Tc00.1047053511621.50 (RNA-binding protein, putative), Trypanosoma cruzi

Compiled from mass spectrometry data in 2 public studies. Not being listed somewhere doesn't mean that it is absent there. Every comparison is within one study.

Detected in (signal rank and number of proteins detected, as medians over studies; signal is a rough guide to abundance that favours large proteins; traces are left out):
  epimastigotes | no. 160 of 7500 (1 study)
  cultured cells | no. 140 of 1900 (1 study)
  amastigotes | no. 220 of 4700 (1 study)
  trypomastigotes | no. 260 of 3400 (1 study)
  cultured cells | no. 250 of 1900 (1 study)